Title: LOC100285365 (NAD(P)H dehydrogenase (Quinone) FQR1) in Zea mays [B4FWD0]

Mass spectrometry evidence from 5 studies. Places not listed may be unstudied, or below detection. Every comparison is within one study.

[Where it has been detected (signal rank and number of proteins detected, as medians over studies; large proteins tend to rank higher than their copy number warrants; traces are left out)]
root (Zea mays with Herbaspirillum seropedicae) [#140 of 1000 (1 study)]
root [#270 of 1600 (2 studies, 170 to 370)]
leaf [#660 of 1500 (2 studies, 450 to 880)]

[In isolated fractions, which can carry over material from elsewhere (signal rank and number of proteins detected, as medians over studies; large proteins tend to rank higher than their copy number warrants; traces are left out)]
root apoplast, apoplastic fluid [#110 of 1200 (1 study)]

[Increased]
roots of maize seedlings (var. Dekalb 7815) grown in CaCl2 solution | Herbaspirillum seropedicae HRC54 inoculation vs uninoculated | 1.6× (n=3)